**TG 14:1_36:2**

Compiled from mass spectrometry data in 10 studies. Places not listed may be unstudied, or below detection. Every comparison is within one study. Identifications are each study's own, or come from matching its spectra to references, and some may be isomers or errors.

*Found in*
* blood plasma (Homo sapiens)  3 studies
* blood serum (Homo sapiens)  1 study
* adipose stem cells (Homo sapiens)  1 study
* umbilical cord blood plasma (Homo sapiens)  1 study
* MCF-7 cells (Homo sapiens)  1 study
* T-47D cells (Homo sapiens)  1 study
* A549 cells (Homo sapiens)  1 study
* bone marrow-derived macrophages (Mus musculus)  1 study
* white adipose tissue (Myotis lucifugus)  1 study

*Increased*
* TLR2 ligand (48 h) vs no ligand, both preloaded with acetylated LDL [bone marrow-derived macrophages from male C57BL/6J mice]: 1.7x (n=4)
* TLR3 ligand (48 h) vs no ligand, both preloaded with acetylated LDL [bone marrow-derived macrophages from male C57BL/6J mice]: 3.9x (n=4)
* TLR4 ligand (48 h) vs no ligand, both preloaded with acetylated LDL [bone marrow-derived macrophages from male C57BL/6J mice]: 18x (n=4)
* TLR7 ligand (48 h) vs no ligand, both preloaded with acetylated LDL [bone marrow-derived macrophages from male C57BL/6J mice]: 14x (n=4)
* TLR9 ligand (48 h) vs no ligand, both preloaded with acetylated LDL [bone marrow-derived macrophages from male C57BL/6J mice]: 2.3x (n=4)
* TLR3 ligand (24 h) vs untreated [bone marrow-derived macrophages differentiated in culture from C57BL/6J mice]: 1.5x (n=4)
* TLR3 ligand (48 h) vs untreated [bone marrow-derived macrophages differentiated in culture from C57BL/6J mice]: 3.2x (n=4)
* TLR4 ligand (48 h) vs untreated [bone marrow-derived macrophages differentiated in culture from C57BL/6J mice]: 2.6x (n=4)
* TLR7 ligand (48 h) vs untreated [bone marrow-derived macrophages differentiated in culture from C57BL/6J mice]: 2.4x (n=4)
* TLR9 ligand (48 h) vs untreated [bone marrow-derived macrophages differentiated in culture from C57BL/6J mice]: 1.7x (n=4)
* TLR4 ligand (48 h) vs untreated, TRIF knockout [bone marrow-derived macrophages from C57BL/6J mice]: 2x (n=3)

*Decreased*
* giredestrant (1 nM, 7 days) vs DMSO [human T-47D breast cancer cells]: 1.5x (n=4)
* palbociclib (200 nM, 7 days) vs DMSO [human T-47D breast cancer cells]: 1.9x (n=4)
* giredestrant plus palbociclib (7 days) vs DMSO [human T-47D breast cancer cells]: 3x (n=4)